LOC100191947 (Proteasome subunit alpha type) in Zea mays

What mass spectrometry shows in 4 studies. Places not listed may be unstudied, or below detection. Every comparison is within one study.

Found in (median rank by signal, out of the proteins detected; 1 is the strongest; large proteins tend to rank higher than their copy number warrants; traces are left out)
root [#370 of 1700 (2 studies, 300 to 440)]
leaf [#560 of 1500 (3 studies, 410 to 760)]

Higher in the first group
water stress vs well-watered [leaves of drought-sensitive popcorn inbred line L61 (Zea mays var. everta)]: 1.5-fold (n=3)

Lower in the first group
PEG osmotic stress vs control in tolerant line [leaves of popcorn maize seedlings of the osmotic-tolerant inbred line 1824-2]: quantified only in Tolerant control (n=3)
PEG osmotic stress vs control in sensitive line [leaves of popcorn maize seedlings of the osmotic-sensitive inbred line 1877-3]: 3.6-fold (n=3)
PEG osmotic stress vs control in sensitive line [roots of popcorn maize seedlings of the osmotic-sensitive inbred line 1877-3]: 3.9-fold (n=3)